Synaptobrevin homolog YKT6 (PLEOSDRAFT_1090836), Pleurotus ostreatus [A0A067N5U3]

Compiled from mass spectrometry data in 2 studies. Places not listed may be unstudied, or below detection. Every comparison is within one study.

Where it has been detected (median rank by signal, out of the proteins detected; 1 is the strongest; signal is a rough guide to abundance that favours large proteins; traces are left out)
cultured cells — rank 620 of 3500 (2 studies, 450 to 800)

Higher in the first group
xylose only vs glucose only as carbon source — Pleurotus ostreatus mycelium grown in submerged culture — 1.6× (n=2)
30% glucose/70% xylose vs glucose only as carbon source — Pleurotus ostreatus mycelium grown in submerged culture — 1.7× (n=2)